Homo sapiens DNA-directed RNA polymerases I, II, and III subunit RPABC1 (POLR2E) (entries 1 to 265 of 797)

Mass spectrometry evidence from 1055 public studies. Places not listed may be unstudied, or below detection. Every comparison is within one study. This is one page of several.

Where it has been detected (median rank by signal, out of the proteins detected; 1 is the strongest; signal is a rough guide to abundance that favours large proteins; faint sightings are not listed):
IMR-90 cells: #400 of 7500 (1 study)
melanoma: #690 of 7300 (3 studies, 630 to 2200)
CD4+ CAR-T cells: #660 of 5100 (1 study)
bile duct: #690 of 4600 (1 study)
Flp-In 293 cells: #950 of 7700 (1 study)
mobilized peripheral blood CD34+ cells: #1000 of 8300 (1 study)
aortic smooth muscle cells: #820 of 5300 (1 study)
MD55A3 cells: #1000 of 7700 (1 study)
imBMEP-A cells: #690 of 3500 (1 study)
LP-1 cells: #1100 of 8100 (1 study)
hematopoietic stem cells: #710 of 3500 (1 study)
leukemic stem/progenitor cells: #1100 of 7800 (1 study)
tumor-associated macrophages: #890 of 4700 (2 studies, 850 to 920)
OPM-2 cells: #1200 of 8100 (1 study)
cancer cell lines: #1100 of 6900 (2 studies, 300 to 1900)
iPSC-derived dopaminergic neurons: #1200 of 8800 (1 study)
HEK293T cells (Homo sapiens with Severe acute respiratory syndrome coronavirus 2): #960 of 5200 (1 study)
trophectoderm-like cells: #1300 of 8600 (1 study)
lymphoma cell lines: #1300 of 9100 (1 study)
SK-MEL-147 cells: #1200 of 8000 (1 study)
BLM cells: #1200 of 7700 (1 study)
CD8+ CAR-T cells: #1100 of 6400 (1 study)
pluripotent stem cells: #1100 of 5600 (1 study)
SK-MEL-2 cells: #1200 of 6600 (1 study)
neural progenitor cells: #1200 of 7300 (3 studies, 1000 to 1500)
ChiPS4 cells: #900 of 3900 (1 study)
HAP1 cells: #1300 of 7000 (12 studies, middle half 1100 to 1500)
SK-N-BE(2) cells: #1200 of 6600 (2 studies, 960 to 1500)
T-REx-293 cells: #1300 of 7100 (2 studies, 940 to 1600)
HEK293 Flp-In cells: #1400 of 8400 (1 study)
HMy2.C1R cells: #1400 of 7700 (1 study)
pancreatic cancer cells: #1200 of 6300 (3 studies, 1000 to 1800)
A549 cells (Homo sapiens with Influenza A virus): #1300 of 7100 (4 studies, 970 to 2500)
skin tumor: #1300 of 6500 (1 study)
BEAS-2B cells: #800 of 2500 (1 study)
NT2 cells: #1300 of 6100 (2 studies, 1200 to 1300)
LUHMES cells: #1100 of 4700 (2 studies, 880 to 1400)
Huh7 xenograft tumor (Homo sapiens with Mus musculus): #1100 of 4400 (1 study)
MOLM-13 cells: #1400 of 7600 (2 studies, 930 to 2000)
embryonic stem cells: #1400 of 7100 (6 studies, 930 to 2700)
SEM cells: #1500 of 8100 (1 study)
Merkel cell carcinoma xenograft tumor (Homo sapiens with Mus musculus): #1800 of 11000 (1 study)
head and neck squamous cell carcinoma tumor: #1600 of 9200 (1 study)
SW1463 cells: #1600 of 8600 (1 study)
MV4-11 cells: #1400 of 6300 (6 studies, 1100 to 2200)
prostate cancer cells: #1200 of 4500 (4 studies, 280 to 1600)
lung adenocarcinoma cells: #1400 of 7100 (2 studies, 600 to 2300)
A2780 cells: #1500 of 7300 (3 studies, 1000 to 1800)
ventricular zone: #880 of 2600 (1 study)
143B cells: #1200 of 4500 (1 study)
OCI-AML3 cells: #1100 of 4300 (3 studies, 910 to 2000)
NCI-H23 cells: #1300 of 5400 (2 studies, 980 to 1600)
OMM2.3 cells: #1000 of 3300 (1 study)
LPS141 cells: #1400 of 6600 (1 study)
HL-60 cells: #1300 of 5400 (5 studies, 740 to 1800)
SKOV3-IP1 cells: #1400 of 6300 (1 study)
neurons: #1300 of 5800 (1 study)
HEK293A cells: #1200 of 4400 (1 study)
neuroblastoma cells: #1100 of 3800 (1 study)
Ewing sarcoma xenograft tumors (Homo sapiens with Mus musculus): #1400 of 5600 (1 study)
A549-ACE2 cells: #1400 of 5700 (3 studies, 970 to 2000)
HEK293 cells: #1400 of 6100 (43 studies, middle half 1100 to 1600)
Jurkat cells: #1400 of 5900 (18 studies, middle half 1300 to 2000)
double-positive cells: #1400 of 5800 (1 study)
U1 cells (Homo sapiens with Human immunodeficiency virus 1): #1500 of 6400 (1 study)
HCT-15 cells: #1400 of 5900 (2 studies, 1200 to 1700)
TT cells: #1700 of 8100 (1 study)
H9 embryonic stem cells: #1300 of 4600 (1 study)
K562 cells: #1500 of 6000 (22 studies, middle half 1200 to 2400)
HSC-6 cells: #1100 of 3200 (1 study)
MUTZ-3 cells: #1200 of 4200 (1 study)
JeKo-1 cells: #1400 of 5500 (1 study)
iPSC-derived cardiomyocyte differentiation culture: #1300 of 4400 (1 study)
SH-SY5Y cells: #1600 of 7300 (14 studies, middle half 1400 to 2000)
EGI-1 cells: #1500 of 5800 (1 study)
TEX cells: #1600 of 6800 (1 study)
CD4+ T cells: #1700 of 7700 (3 studies, 1100 to 1800)
A431 cells: #1500 of 6200 (4 studies, 1100 to 1700)
BE(2)-C cells: #1400 of 5400 (2 studies, 1400 to 1500)
SK-MEL-28 cells: #1600 of 7000 (2 studies, 1100 to 2200)
MIA PaCa-2 cells: #1500 of 5600 (10 studies, middle half 1300 to 1800)
peripheral blood AML blasts: #1500 of 5500 (1 study)
DU145 cells: #1600 of 6200 (2 studies, 1400 to 1700)
THP-1 cells: #1500 of 5900 (13 studies, middle half 1300 to 1800)
451Lu cells: #1300 of 4000 (1 study)
IMR-32 cells: #1100 of 3200 (1 study)
KYSE-270 cells: #1800 of 8300 (1 study)
A549 cells (Homo sapiens with Human adenovirus C serotype 5): #1500 of 5600 (1 study)
induced pluripotent stem cells: #1700 of 7300 (18 studies, middle half 1200 to 1900)
colon cancer cells: #1600 of 6100 (1 study)
PANC-1 and stellate cell co-culture: #950 of 2200 (1 study)
CHME3 cells: #1200 of 3800 (1 study)
Ewing sarcoma cells: #1700 of 7300 (1 study)
kidney organoids: #1300 of 3800 (2 studies, 780 to 1800)
AML cells: #1600 of 6000 (3 studies, 1300 to 2200)
RMG-1 cells: #1000 of 2500 (1 study)
Calu-3 cells: #1800 of 7400 (2 studies, 1300 to 2200)
gastric cancer cell lines: #1800 of 7500 (1 study)
A549-ACE2 cells (Homo sapiens with Severe acute respiratory syndrome coronavirus 2): #1600 of 5700 (3 studies, 1000 to 2100)
induced neurons: #1600 of 5900 (5 studies, 1300 to 3100)
neural stem cells: #1900 of 8400 (2 studies, 1200 to 2700)
endometrium: #1300 of 4000 (1 study)
HK-2 cells: #1400 of 4600 (2 studies, 740 to 2100)
Flp-In T-REx 293 cells: #1900 of 8300 (1 study)
HEK293T cells: #1600 of 5500 (42 studies, middle half 1200 to 1800)
fibroblasts (Homo sapiens with Murine respirovirus): #1800 of 7300 (1 study)
293T cells: #1600 of 5400 (2 studies, 1300 to 1900)
differentiated neural progenitor cells: #1600 of 5900 (1 study)
LS180 cells: #2200 of 11000 (1 study)
brainstem organoids: #1200 of 3000 (1 study)
EA.hy926 cells: #1900 of 7900 (2 studies, 1400 to 2400)
AML blasts: #1600 of 5800 (2 studies, 1500 to 1800)
RD cells: #1900 of 7700 (2 studies, 1800 to 2000)
KM12 cells: #1600 of 5500 (2 studies, 1400 to 1800)
cultured cancer cells: #2000 of 8300 (1 study)
T-ALL cells: #1900 of 7500 (1 study)
NCI-H1975 cells: #1600 of 5500 (2 studies, 1500 to 1700)
cortical plate: #1100 of 2600 (1 study)
293T cells (Homo sapiens with Severe acute respiratory syndrome coronavirus 2): #1900 of 7600 (1 study)
teratoma: #1300 of 3400 (1 study)
T24 cells: #1700 of 6400 (2 studies, 1700 to 1800)
neural stem cell spheroids: #1100 of 2600 (1 study)
iPSC-derived neurons: #1800 of 6800 (6 studies, 1200 to 3600)
AMO-1 cells: #1400 of 3900 (2 studies)
fibroblasts: #1800 of 6800 (5 studies, 1500 to 4100)
peripheral blood leukemia cells: #1700 of 5600 (3 studies, 1500 to 1900)
SeAx cells: #1300 of 3500 (1 study)
Ramos cells: #1500 of 4500 (5 studies, 1000 to 3700)
THP-1 macrophages: #1600 of 5500 (7 studies, 1300 to 4000)
NALM-6 cells: #2000 of 8100 (1 study)
RCC4 cells: #1800 of 6300 (1 study)
rectal cancer: #1400 of 4000 (1 study)
iPSC-derived cardiac cells: #1800 of 6800 (1 study)
A375R cells: #1700 of 5600 (1 study)
A549 cells (Homo sapiens with Influenza B virus): #1600 of 5300 (1 study)
BJ-5ta cells: #1800 of 6400 (1 study)
medulloblastoma tumor: #2000 of 8300 (1 study)
HCT116 cells: #1700 of 5600 (30 studies, middle half 1400 to 2000)
MM.1S cells: #1700 of 5600 (8 studies, middle half 1500 to 2100)
SNU-C5 cells (Homo sapiens with Escherichia coli): #2100 of 9100 (1 study)
MelJuSo cells: #1600 of 5000 (2 studies, 1500 to 1700)
Huh7 cells: #1900 of 7200 (11 studies, middle half 1700 to 2200)
A431/CCKBR cells: #1300 of 3500 (1 study)
bone marrow leukemic blasts: #1100 of 2200 (1 study)
COR-L24 cells: #2100 of 8500 (1 study)
HMC3 cells: #2000 of 8100 (2 studies, 1900 to 2200)
glioblastoma primary cells: #1300 of 3200 (1 study)
SK-N-BE(2) cells (Homo sapiens with Human alphaherpesvirus 3): #1700 of 5600 (1 study)
jejunal enteroids: #1900 of 6700 (1 study)
DLD-1 cells: #1500 of 4200 (8 studies, middle half 1200 to 2200)
Mast97 cells: #2100 of 8700 (1 study)
T cells: #1400 of 3900 (6 studies, 1200 to 2400)
D283 Med cells: #2200 of 9600 (1 study)
SW1990 cells: #1900 of 7000 (1 study)
colon organoids: #2000 of 7500 (1 study)
AC16 cells: #1800 of 6500 (2 studies, 1600 to 2100)
NB1 cells: #2100 of 8300 (2 studies, 1700 to 2500)
KCNR cells: #2100 of 8700 (1 study)
ERα-CALUX cells: #1600 of 4700 (1 study)
colorectal cancer organoids: #1800 of 6200 (3 studies, 1400 to 2100)
fibroblasts (Homo sapiens with human cytomegalovirus): #1900 of 6600 (1 study)
N/TERT keratinocytes: #1600 of 4700 (1 study)
A375 cells: #1800 of 5900 (12 studies, middle half 1700 to 1900)
CD34+ hematopoietic stem/progenitor cells: #1900 of 7000 (1 study)
PC-3 and PC-3M cells: #1200 of 2600 (1 study)
HepAD38 cells: #1500 of 4400 (1 study)
HepG2 cells: #1800 of 5800 (21 studies, middle half 1600 to 2100)
SNU-C5 cells: #2100 of 8000 (1 study)
iPSC-derived podocytes: #1400 of 3400 (1 study)
Calu-3 cells (Homo sapiens with Severe acute respiratory syndrome coronavirus 2): #2000 of 7400 (4 studies, 1300 to 2600)
22Rv1 cells: #1700 of 5100 (8 studies, middle half 1200 to 2000)
chronic lymphocytic leukemia cells: #1500 of 3800 (3 studies, 880 to 1700)
NCI-H292 cells: #1800 of 6000 (1 study)
medulloblastoma: #2100 of 7700 (2 studies, 2000 to 2200)
dermal lymphatic endothelial cells: #1600 of 4600 (1 study)
HPNE cells: #1700 of 4900 (1 study)
PL-21 cells: #1800 of 5700 (1 study)
SET-2 cells: #1800 of 5900 (1 study)
blastocyst: #1800 of 5800 (1 study)
U2OS cells: #1700 of 5200 (18 studies, middle half 1600 to 2500)
DKFZ-BT40 cells: #1800 of 5600 (1 study)
H1299 cells: #2000 of 7300 (3 studies, 1700 to 3300)
HT-1080 cells: #1700 of 5000 (5 studies, 1500 to 2200)
SiHa cells (Homo sapiens with Human papillomavirus type 16): #1500 of 3900 (1 study)
SD-1 cells: #1800 of 5700 (1 study)
Huh1 cells: #1800 of 5900 (2 studies, 1600 to 2100)
H1944 cells: #1200 of 2700 (1 study)
SCC-25 cells: #1400 of 3300 (1 study)
DAOY cells: #1900 of 5900 (2 studies, 1800 to 1900)
QBI-293 cells: #2000 of 7000 (1 study)
AGS cells: #1800 of 5300 (3 studies, 1700 to 1800)
pancreatic stellate cells: #1600 of 4200 (1 study)
THP-1 cells (Homo sapiens with Semliki Forest virus): #1700 of 4900 (1 study)
tumor pericytes: #1800 of 5600 (1 study)
SU.86.86 cells: #2200 of 7900 (1 study)
LNCaP cells: #1900 of 6100 (6 studies, 1300 to 4300)
brain endothelial cells: #2300 of 8500 (1 study)
VCaP cells: #1900 of 6300 (2 studies, 1700 to 2200)
MAST109 cells: #2300 of 8700 (1 study)
B cells: #1700 of 4900 (2 studies, 980 to 2500)
WaGa cells (Homo sapiens with Merkel cell polyomavirus): #1600 of 4200 (1 study)
WM-266-4 cells: #1200 of 2500 (1 study)
U251 cells: #2000 of 6600 (2 studies, 1500 to 2500)
HEL cells: #1800 of 5500 (1 study)
HT-29 cells: #2100 of 7500 (5 studies, 1200 to 3600)
LS174T cells: #1700 of 4700 (2 studies, 1100 to 2300)
ME-1 cells: #1900 of 5800 (1 study)
C1R cells: #1200 of 2200 (1 study)
podocytes: #1300 of 2900 (1 study)
Huh7 cells (Homo sapiens with Severe acute respiratory syndrome coronavirus 2): #1900 of 5900 (2 studies, 1800 to 2000)
A549 cells: #2000 of 6300 (26 studies, middle half 1600 to 2600)
HaCaT cells: #1900 of 5800 (5 studies, 1500 to 2700)
WM239A cells: #2100 of 7200 (1 study)
NCI-H2030 cells: #1900 of 5600 (2 studies, 1600 to 2100)
colorectal adenoma: #1800 of 5200 (2 studies, 1800 to 1900)
SF188 cells: #1300 of 2800 (1 study)
MEG-01 cells: #2200 of 7300 (2 studies, 1600 to 2700)
LNCaP AI cells: #2100 of 6700 (1 study)
CD34+ bone marrow cells: #1600 of 4100 (1 study)
H460 cells: #1800 of 4800 (2 studies, 1600 to 1900)
Kasumi-1 cells: #1700 of 4500 (3 studies, 900 to 2300)
OVCAR-3 cells: #2400 of 8700 (2 studies, 1400 to 3400)
hepatic progenitor cells: #1500 of 3400 (1 study)
LX-2 cells: #2200 of 7300 (2 studies, 2000 to 2300)
JHOC-5 cells: #2100 of 6900 (2 studies, 1700 to 2500)
OE19 cells: #1500 of 3200 (1 study)
OMM2.5 cells: #1500 of 3400 (1 study)
Huh7 cells (Homo sapiens with SARS coronavirus): #2100 of 6500 (1 study)
HUVEC: #2100 of 6500 (5 studies, 1900 to 3500)
A1847 cells: #1700 of 4400 (1 study)
exocrine pancreas: #2000 of 5800 (2 studies, 1400 to 2500)
A549-ACE2 cells (Homo sapiens with Severe acute respiratory syndrome-related coronavirus): #1900 of 5700 (1 study)
anterior lens capsule: #1900 of 5500 (1 study)
2102Ep cells: #1500 of 3200 (1 study)
MCF10A cells: #2000 of 6000 (8 studies, middle half 1500 to 2100)
RS4;11 cells: #2000 of 5800 (1 study)
thymus: #1400 of 3100 (1 study)
cerebral organoids: #2000 of 6100 (7 studies, 1800 to 3500)
SGBS preadipocytes: #1300 of 2600 (1 study)
SNU-387 cells: #2100 of 6300 (2 studies, 1900 to 2200)
pancreatic duct-like organoids: #1900 of 5200 (2 studies, 1700 to 2100)
RPE1 cells: #1600 of 3800 (4 studies, 1100 to 3000)
cardiac endothelial cells: #2400 of 8400 (1 study)
retina: #1700 of 4100 (2 studies, 990 to 2400)
EBC-1 cells: #2200 of 7100 (1 study)
U937 cells: #1900 of 5400 (6 studies, 760 to 2800)
pancreatic islets: #2000 of 5800 (2 studies, 1700 to 2400)
iPSC-derived midbrain progenitor cells: #2200 of 6700 (1 study)
OCI-AML2 cells: #1900 of 5200 (2 studies, 1100 to 2700)
BT-474 cells: #2000 of 5800 (4 studies, 1400 to 2800)
OCI cells: #1400 of 2900 (1 study)
OKF6/TERT1 cells: #1700 of 4100 (1 study)
Panc-1 cells: #2100 of 6200 (6 studies, 830 to 2700)
EOL-1 cells: #2000 of 5900 (1 study)
H441 cells: #2300 of 7600 (3 studies, 1300 to 2600)
SW620 cells: #2200 of 6700 (4 studies, 1400 to 4000)
liver endothelial cells: #2500 of 8400 (1 study)
olfactory mucosa: #1600 of 3300 (1 study)
MCF-7 cells: #1900 of 5200 (26 studies, middle half 1500 to 2500)
SIG-M5 cells: #2100 of 5800 (1 study)
UT-7 cells: #2100 of 5900 (1 study)
SUP-T1 cells: #1400 of 2700 (2 studies, 740 to 2100)
lung endothelial cells: #2500 of 8500 (1 study)
RPMI-8226 cells: #2100 of 6200 (2 studies, 1300 to 3000)
melanoma tumor: #1400 of 2700 (1 study)